# LOC542048, Plasma membrane ATPase, Zea mays

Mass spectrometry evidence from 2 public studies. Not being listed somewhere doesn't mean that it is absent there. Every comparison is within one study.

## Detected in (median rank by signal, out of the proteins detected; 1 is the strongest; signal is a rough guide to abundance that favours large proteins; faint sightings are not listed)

* root: #260 of 1000 (2 studies, 3 to 520)
* leaf: #350 of 1400 (2 studies, 310 to 400)

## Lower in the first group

* leaves of popcorn maize seedlings of the osmotic-tolerant inbred line 1824-2; PEG osmotic stress vs control in tolerant line: 3.8-fold (n=3)